Rab7a, Ras-related protein Rab-7a in Mus musculus (entries 1 to 293 of 586)

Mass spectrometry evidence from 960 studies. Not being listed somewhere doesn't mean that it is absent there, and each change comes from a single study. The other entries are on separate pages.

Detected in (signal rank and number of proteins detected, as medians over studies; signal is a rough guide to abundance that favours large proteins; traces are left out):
  cancer-associated fibroblasts; rank 67 of 5500 (1 study)
  alveolar macrophages; rank 65 of 4000 (1 study)
  spinal cord macrophages; rank 110 of 8400 (1 study)
  cultured microglia; rank 100 of 7000 (1 study)
  splenic red pulp macrophages; rank 100 of 6400 (1 study)
  bone marrow-derived dendritic cells (Mus musculus with Murine coronavirus); rank 67 of 2600 (1 study)
  lymph node fibroblastic reticular cells; rank 74 of 2800 (1 study)
  kidney glomerulus; rank 140 of 8800 (1 study)
  bone marrow-derived dendritic cells; rank 81 of 2900 (2 studies, 69 to 93)
  N9 microglia; rank 120 of 6300 (1 study)
  microglia; rank 120 of 5600 (10 studies, middle half 94 to 240)
  mast cells; rank 130 of 6600 (1 study)
  hepatoma cells; rank 160 of 8600 (1 study)
  tenocytes; rank 130 of 6200 (1 study)
  MutuDC cells; rank 140 of 6400 (1 study)
  3T3-L1 adipocytes; rank 92 of 3000 (1 study)
  macrophages; rank 130 of 5500 (2 studies, 66 to 190)
  peritoneal macrophages; rank 140 of 6800 (1 study)
  Hoxb8-derived macrophages; rank 130 of 5100 (2 studies, 110 to 150)
  hippocampal neurons; rank 150 of 7300 (2 studies, 66 to 240)
  glomeruli; rank 180 of 9700 (1 study)
  late 2-cell embryo; rank 130 of 5200 (2 studies, 110 to 160)
  GT1-7 cells; rank 110 of 3700 (1 study)
  nucleus pulposus; rank 120 of 4300 (1 study)
  J774A.1 cells; rank 150 of 5900 (1 study)
  late 1-cell embryo; rank 140 of 5200 (2 studies, 110 to 180)
  astrocytes; rank 170 of 6800 (2 studies, 72 to 260)
  bone marrow neutrophils; rank 130 of 3700 (4 studies, 84 to 260)
  bone marrow-derived macrophages; rank 130 of 3500 (12 studies, middle half 69 to 170)
  inhibitory forebrain neurons; rank 140 of 3800 (1 study)
  cecal submucosal edema; rank 110 of 2100 (1 study)
  glomerular endothelial cells; rank 150 of 4000 (1 study)
  cortical cultures (Mus musculus with Human alphaherpesvirus 1); rank 150 of 4100 (1 study)
  B16-F10 cells; rank 220 of 7400 (1 study)
  metaphase II oocytes; rank 100 of 1600 (1 study)
  cortical cultures; rank 170 of 4200 (1 study)
  germinal vesicle oocytes; rank 160 of 3800 (2 studies, 130 to 190)
  intestinal villus; rank 89 of 1000 (1 study)
  lung neutrophils; rank 180 of 4000 (2 studies, 130 to 230)
  pancreatic islets; rank 210 of 5500 (7 studies, 71 to 690)
  MII oocytes; rank 180 of 3800 (4 studies, 130 to 240)
  IMG microglial cells; rank 250 of 7700 (2 studies, 250 to 260)
  primary neurons; rank 200 of 5000 (2 studies, 190 to 220)
  2-cell embryo; rank 120 of 1800 (2 studies, 99 to 150)
  pancreatic epithelial cells; rank 210 of 5400 (1 study)
  hippocampal graft (Homo sapiens with Mus musculus); rank 260 of 7600 (1 study)
  liver sinusoidal endothelial cells; rank 240 of 6500 (1 study)
  blood myeloid cells; rank 230 of 6000 (1 study)
  pancreatic cancer cells; rank 260 of 7100 (1 study)
  Hepa 1-6 cells; rank 270 of 7800 (1 study)
  Hoxb8-derived neutrophils; rank 190 of 3900 (1 study)
  mixed forebrain culture; rank 180 of 3300 (1 study)
  intestinal crypt (Paneth cell-enriched); rank 98 of 1000 (1 study)
  pericytes; rank 220 of 5000 (1 study)
  peritoneal mast cells; rank 220 of 4700 (1 study)
  1-cell embryo; rank 140 of 2000 (2 studies, 110 to 170)
  Neuro-2a cells; rank 230 of 5200 (4 studies, 130 to 480)
  activated B cells; rank 290 of 7800 (2 studies, 240 to 340)
  frontal cortex; rank 210 of 4200 (3 studies, 130 to 350)
  4-cell embryo; rank 140 of 1700 (4 studies, 120 to 250)
  bEnd.3 cells; rank 250 of 5300 (2 studies, 210 to 280)
  peritoneal exudate cells; rank 230 of 4700 (1 study)
  BMA3.1A7 cells; rank 250 of 5500 (1 study)
  natural killer cells; rank 230 of 4600 (2 studies, 180 to 280)
  AML12 cells; rank 260 of 5600 (2 studies, 230 to 290)
  colon epithelium (Mus musculus with Citrobacter rodentium); rank 280 of 6300 (1 study)
  spleen B cells; rank 270 of 5900 (2 studies, 200 to 340)
  liver endothelial cells; rank 220 of 4100 (1 study)
  forebrain excitatory neurons; rank 240 of 4700 (1 study)
  gonadal white adipocytes; rank 310 of 7600 (1 study)
  C2C12 cells; rank 280 of 6100 (2 studies, 200 to 360)
  pancreatic cancer organoids; rank 260 of 5100 (1 study)
  intestinal smooth muscle; rank 110 of 960 (1 study)
  pulmonary artery smooth muscle cells; rank 170 of 2200 (1 study)
  midbrain; rank 260 of 5100 (1 study)
  osteoclasts; rank 210 of 3400 (1 study)
  bone marrow-derived macrophages (Mus musculus with Mycobacterium avium); rank 170 of 2100 (1 study)
  C2C12 myotubes; rank 220 of 3700 (4 studies, 180 to 300)
  MIN6 cells; rank 270 of 5600 (2 studies, 240 to 310)
  CLU177 cells; rank 240 of 4100 (1 study)
  BV-2 cells; rank 290 of 6000 (5 studies, 170 to 520)
  monocytic MDSCs; rank 160 of 1900 (1 study)
  corpus callosum; rank 270 of 5100 (2 studies, 240 to 290)
  liver-recruited macrophages; rank 260 of 4600 (1 study)
  spleen; rank 310 of 6300 (12 studies, middle half 270 to 460)
  dorsal root ganglion; rank 340 of 7900 (3 studies, 260 to 580)
  preosteoclasts; rank 290 of 5600 (1 study)
  podocytes; rank 290 of 5500 (2 studies, 250 to 330)
  KP-1 cells; rank 240 of 3600 (1 study)
  leukemia stem cells; rank 310 of 6100 (2 studies, 290 to 320)
  synovial fluid; rank 180 of 2000 (1 study)
  superior mesenteric artery; rank 200 of 2400 (1 study)
  cortical astrocytes; rank 250 of 3900 (2 studies, 200 to 300)
  cortical neurons; rank 290 of 4900 (9 studies, middle half 260 to 400)
  hematopoietic progenitor cells; rank 330 of 6600 (1 study)
  neuroblastoma tumor; rank 370 of 8200 (2 studies, 320 to 430)
  cortical thymic epithelial cells; rank 220 of 2900 (1 study)
  bone marrow monocytes; rank 270 of 4100 (1 study)
  embryo; rank 310 of 5400 (2 studies, 140 to 470)
  adipose tissue; rank 340 of 6500 (1 study)
  forearm bone; rank 330 of 6400 (1 study)
  periodontal ligament; rank 93 of 500 (1 study)
  calvarial osteoblasts; rank 290 of 4800 (1 study)
  lung fibroblasts; rank 360 of 7100 (1 study)
  marginal zone B cells; rank 300 of 4900 (1 study)
  splenic marginal zone B cells; rank 300 of 4900 (1 study)
  MEF cells; rank 310 of 5100 (1 study)
  dorsal root ganglion macrophages; rank 190 of 1900 (1 study)
  brainstem; rank 310 of 5000 (2 studies, 230 to 390)
  RAW264.7 cells; rank 270 of 3800 (6 studies, 200 to 440)
  pelvis; rank 350 of 6100 (1 study)
  mesangial cells; rank 270 of 3500 (1 study)
  suprachiasmatic nucleus; rank 180 of 1500 (1 study)
  calvaria; rank 310 of 4600 (1 study)
  ear dermis; rank 200 of 2000 (1 study)
  embryonic fibroblasts; rank 320 of 4800 (26 studies, middle half 240 to 460)
  bone marrow myeloid cells; rank 80 of 300 (1 study)
  8-cell embryo; rank 200 of 1900 (4 studies, 140 to 260)
  lung endothelial cells; rank 140 of 900 (1 study)
  spinal cord neural stem cells; rank 350 of 5400 (1 study)
  pluripotent stem cells; rank 400 of 7000 (1 study)
  NIH-3T3 cells; rank 310 of 4300 (9 studies, middle half 250 to 470)
  hippocampus; rank 310 of 4000 (48 studies, middle half 230 to 430)
  lung; rank 340 of 5000 (21 studies, middle half 290 to 450)
  Y1 cells; rank 280 of 3400 (1 study)
  ventral tegmental area; rank 280 of 3200 (1 study)
  back skin dermis; rank 210 of 1900 (1 study)
  peripheral nerve; rank 260 of 2900 (1 study)
  gastric epithelial cells; rank 320 of 4400 (1 study)
  sciatic nerve; rank 360 of 5500 (6 studies, 300 to 490)
  B16 cells; rank 370 of 5600 (1 study)
  paw skin; rank 410 of 6900 (2 studies, 380 to 440)
  full-grown oocytes; rank 280 of 3200 (2 studies, 260 to 300)
  activated CD4+ T cells; rank 340 of 4600 (2 studies, 280 to 400)
  pancreas; rank 430 of 7000 (3 studies, 350 to 460)
  renal proximal tubule cells; rank 230 of 2000 (1 study)
  neural retina; rank 410 of 6200 (2 studies, 390 to 440)
  blood basophils; rank 320 of 3700 (1 study)
  EpH4 cells; rank 220 of 1800 (1 study)
  thymus; rank 470 of 7800 (3 studies, 370 to 740)
  subcutaneous white adipose tissue; rank 420 of 6100 (3 studies, 310 to 650)
  kidney tubules; rank 420 of 6100 (2 studies, 410 to 420)
  intestinal epithelial cells; rank 460 of 7300 (1 study)
  olfactory bulb; rank 320 of 3600 (3 studies, 240 to 620)
  oocytes; rank 240 of 2000 (7 studies, 85 to 2400)
  AML cells; rank 410 of 5600 (1 study)
  blastocyst; rank 350 of 4200 (5 studies, 210 to 540)
  colon epithelial cells; rank 370 of 4700 (5 studies, 270 to 590)
  cytotoxic T cells; rank 440 of 6600 (5 studies, 350 to 590)
  Pfa1 cells; rank 350 of 4100 (1 study)
  prefrontal cortex; rank 390 of 5100 (3 studies, 190 to 420)
  thoracic aorta; rank 490 of 7900 (1 study)
  NCU10K cells; rank 330 of 3600 (1 study)
  hypothalamus; rank 340 of 3900 (9 studies, middle half 340 to 390)
  small intestine epithelium; rank 360 of 4200 (2 studies, 350 to 370)
  KPK cells; rank 330 of 3700 (1 study)
  heart endothelial cells; rank 160 of 820 (1 study)
  brain endothelial cells; rank 310 of 3100 (7 studies, 140 to 360)
  cultured hippocampal neurons; rank 370 of 4400 (1 study)
  MPC3 cells; rank 280 of 2500 (1 study)
  bone marrow pro/pre-B cells; rank 360 of 4200 (1 study)
  kidney (Mus musculus with Mouse kidney parvovirus); rank 260 of 2100 (1 study)
  CT26 cells; rank 260 of 2100 (1 study)
  myeloid-derived suppressor cells; rank 100 of 340 (1 study)
  kidney abscess (Mus musculus with Staphylococcus aureus); rank 260 of 2100 (1 study)
  nucleus accumbens; rank 240 of 1700 (4 studies, 130 to 330)
  cortical neurons (Mus musculus with West Nile virus); rank 400 of 4800 (1 study)
  brain; rank 380 of 4400 (47 studies, middle half 290 to 560)
  skeletal muscle endothelial cells; rank 160 of 810 (1 study)
  bone marrow; rank 390 of 4400 (4 studies, 260 to 500)
  cerebral cortex; rank 390 of 4400 (16 studies, middle half 320 to 510)
  oocytes and preimplantation embryos; rank 300 of 2600 (1 study)
  femur; rank 360 of 3700 (2 studies, 350 to 370)
  Pfa1 embryonic fibroblasts; rank 260 of 1900 (1 study)
  B cells; rank 410 of 4700 (2 studies, 220 to 600)
  morula; rank 290 of 2400 (4 studies, 240 to 620)
  NSC-34 cells; rank 470 of 6300 (1 study)
  gonadal adipose tissue; rank 480 of 6400 (1 study)
  CD8+ T cells; rank 480 of 6500 (15 studies, middle half 430 to 770)
  cerebellum; rank 360 of 3600 (11 studies, middle half 310 to 430)
  glomerulus; rank 390 of 4200 (5 studies, 150 to 590)
  fetal liver HSPCs; rank 370 of 3800 (1 study)
  RAW264.7 cells (Mus musculus with Streptococcus suis); rank 320 of 2800 (1 study)
  triceps brachii muscle; rank 270 of 2000 (1 study)
  lung tumor; rank 430 of 5000 (2 studies, 380 to 490)
  primary myoblasts; rank 440 of 5000 (2 studies, 300 to 570)
  CGR8 cells; rank 490 of 6000 (1 study)
  LM3 cells; rank 480 of 5800 (1 study)
  aortic arch; rank 260 of 1700 (3 studies, 240 to 630)
  hippocampal slice culture; rank 270 of 1800 (1 study)
  cardiac outflow tract; rank 500 of 6200 (1 study)
  thalamus; rank 460 of 5200 (2 studies, 260 to 650)
  abscess interface (Mus musculus with Staphylococcus aureus); rank 300 of 2200 (1 study)
  cerebral microvessels; rank 310 of 2300 (1 study)
  lineage-negative bone marrow cells; rank 410 of 4000 (1 study)
  small cell lung cancer cells; rank 490 of 5700 (1 study)
  pre-B cells; rank 350 of 3000 (2 studies, 350 to 360)
  large intestine; rank 550 of 7300 (1 study)
  T-cell blasts; rank 420 of 4100 (1 study)
  back skin; rank 390 of 3600 (1 study)
  dentate gyrus; rank 410 of 3800 (2 studies, 200 to 610)
  skin fibroblasts; rank 480 of 5400 (1 study)
  striatum; rank 460 of 4700 (11 studies, middle half 320 to 510)
  ventral mesencephalon; rank 260 of 1500 (1 study)
  Hoxb8-FL cells; rank 340 of 2600 (1 study)
  medial forebrain bundle; rank 260 of 1500 (1 study)
  fibroblasts; rank 540 of 6400 (2 studies, 340 to 730)
  aortic root; rank 330 of 2400 (1 study)
  ovary; rank 560 of 6900 (2 studies, 490 to 630)
  CD4+ T cells; rank 530 of 6100 (9 studies, middle half 450 to 740)
  stomach; rank 600 of 7700 (3 studies, 550 to 620)
  embryonic stem cells; rank 480 of 4900 (26 studies, middle half 400 to 650)
  cortico-hippocampal neurons; rank 420 of 3800 (1 study)
  γδT17 cells; rank 540 of 6100 (1 study)
  embryonic cerebral cortex; rank 540 of 6200 (2 studies, 280 to 810)
  forebrain; rank 480 of 4700 (2 studies, 430 to 530)
  forepaw; rank 410 of 3500 (1 study)
  prostate; rank 390 of 3100 (2 studies, 380 to 400)
  left atrium; rank 510 of 5300 (2 studies, 470 to 560)
  cortical GFP-negative cells; rank 450 of 3900 (2 studies, 260 to 630)
  immortalized macrophages; rank 430 of 3400 (2 studies, 220 to 630)
  blood progenitor cells; rank 660 of 8300 (1 study)
  caudate putamen; rank 280 of 1500 (1 study)
  colon; rank 420 of 3300 (12 studies, middle half 370 to 490)
  Ba/F3 cells; rank 520 of 4900 (3 studies, 450 to 570)
  Hoxb8 progenitor cells; rank 510 of 4800 (1 study)
  medial prefrontal cortex; rank 360 of 2400 (1 study)
  trachea; rank 270 of 1300 (1 study)
  granulosa cells; rank 420 of 3200 (1 study)
  muscle stem cells; rank 570 of 5900 (2 studies, 330 to 810)
  brown adipose tissue; rank 490 of 4300 (11 studies, middle half 420 to 580)
  visceral adipose tissue; rank 600 of 6300 (2 studies, 320 to 870)
  small intestine; rank 540 of 5200 (3 studies, 280 to 550)
  kidney; rank 540 of 5100 (27 studies, middle half 380 to 600)
  hippocampal CA pyramidal cell layer; rank 460 of 3800 (1 study)
  subcutaneous adipose tissue; rank 600 of 6200 (2 studies, 370 to 830)
  hepatocellular carcinoma tumor; rank 250 of 1100 (1 study)
  right atrium; rank 570 of 5500 (2 studies, 500 to 640)
  preCFU-E bone marrow progenitors; rank 510 of 4400 (1 study)
  immortalized bone marrow-derived macrophages; rank 510 of 4400 (5 studies, 220 to 600)
  intestinal organoids; rank 520 of 4600 (3 studies, 370 to 680)
  epididymal white adipose tissue; rank 530 of 4600 (4 studies, 230 to 700)
  spinal cord; rank 450 of 3300 (6 studies, 260 to 780)
  mIMCD-3 cells; rank 560 of 5100 (2 studies, 390 to 730)
  cornea; rank 260 of 1100 (1 study)
  retina; rank 440 of 3100 (15 studies, middle half 360 to 550)
  head; rank 610 of 5800 (1 study)
  preMegE bone marrow progenitors; rank 520 of 4200 (1 study)
  saliva; rank 420 of 2700 (1 study)
  T cells; rank 580 of 5100 (4 studies, 340 to 680)
  skin; rank 420 of 2600 (4 studies, 290 to 560)
  jejunum; rank 570 of 4500 (4 studies, 370 to 1500)
  sublingual gland; rank 520 of 3900 (1 study)
  hepatocytes; rank 530 of 3900 (5 studies, 180 to 970)
  circle of Willis; rank 540 of 4000 (1 study)
  spermatocytes; rank 710 of 7000 (1 study)
  lung adenocarcinoma cells; rank 640 of 5500 (1 study)
  neural stem cells; rank 520 of 3600 (4 studies, 360 to 720)
  Paneth cells; rank 590 of 4600 (1 study)
  cardiac endothelial cells; rank 400 of 2100 (1 study)
  cortex; rank 440 of 2500 (5 studies, 170 to 470)
  tendon; rank 520 of 3600 (1 study)
  mini-oocytes; rank 680 of 6000 (1 study)
  muscle; rank 520 of 3500 (1 study)
  activated T cells; rank 420 of 2300 (1 study)
  reprogrammed hepatocytes; rank 540 of 3800 (1 study)
  muscle satellite cells; rank 460 of 2700 (1 study)
  naive CD4+ T cells; rank 530 of 3500 (4 studies, 340 to 760)
  submandibular gland; rank 560 of 3900 (1 study)
  Paneth cells (Mus musculus with Salmonella enterica); rank 620 of 4600 (1 study)
  naive CD8+ T cells; rank 630 of 4700 (2 studies, 520 to 750)
  right ventricle; rank 640 of 4800 (4 studies, 560 to 760)
  intestinal dendritic cells; rank 220 of 580 (1 study)
  aorta; rank 490 of 2800 (6 studies, 400 to 590)
  dentate gyrus granule cell layer; rank 570 of 3700 (1 study)
  somites; rank 810 of 7500 (1 study)
  motor cortex; rank 430 of 2100 (1 study)
  RIL-175 cells; rank 410 of 1900 (1 study)
  activated splenocytes; rank 680 of 5000 (1 study)
  Th2 cells; rank 810 of 7200 (2 studies, 380 to 1200)
  diaphragm; rank 760 of 6100 (1 study)
  TtT/GF cells; rank 430 of 2000 (1 study)
  spermatogonia; rank 750 of 5900 (2 studies, 650 to 840)
  posterior presomitic mesoderm; rank 840 of 7400 (1 study)
  gastruloids; rank 700 of 5000 (1 study)
  left ventricle; rank 680 of 4700 (6 studies, 500 to 780)
  anterior presomitic mesoderm; rank 860 of 7500 (1 study)
  tail tendon; rank 490 of 2300 (1 study)
  spinal cord stem cell cultures; rank 720 of 4900 (1 study)
  neocortex; rank 740 of 5100 (1 study)
  testis; rank 790 of 5900 (7 studies, 300 to 1400)
  colon (Mus musculus with Citrobacter rodentium); rank 710 of 4700 (1 study)
  C2C12 myoblasts; rank 430 of 1700 (1 study)